**Sphingomyelins and ceramides in plasma from healthy adults**

Plasma was taken from adults attending routine health examinations, who served as healthy controls in a study searching for blood lipid markers of pancreatic cancer. Sphingolipids were measured by targeted LC-MS/MS against internal standards. Sphingomyelins and ceramides share a sphingoid backbone; ceramides sit at the centre of sphingolipid metabolism and are also signalling lipids.

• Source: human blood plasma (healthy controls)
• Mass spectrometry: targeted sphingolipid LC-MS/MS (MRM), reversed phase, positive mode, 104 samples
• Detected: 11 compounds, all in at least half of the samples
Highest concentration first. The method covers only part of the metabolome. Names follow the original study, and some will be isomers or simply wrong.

• SM with a 16:0 acyl chain
• SM with a 24:1 acyl chain
• SM with a 24:0 acyl chain
• SM with a 18:0 acyl chain
• Cer 18:1;O2/24:0
• SM with a 18:1 acyl chain
• Cer 18:1;O2/24:1
• Cer 18:1;O2/20:0
• Cer 18:1;O2/16:0
• Cer 18:1;O2/18:0
• Cer 18:1;O2/18:1

Sphingomyelins far exceed ceramides, with the palmitoyl (16:0) species most abundant. Among ceramides, the very-long-chain 24:0 and 24:1 species dominate and the 16:0 and 18:0 species are minor, the usual pattern in human plasma.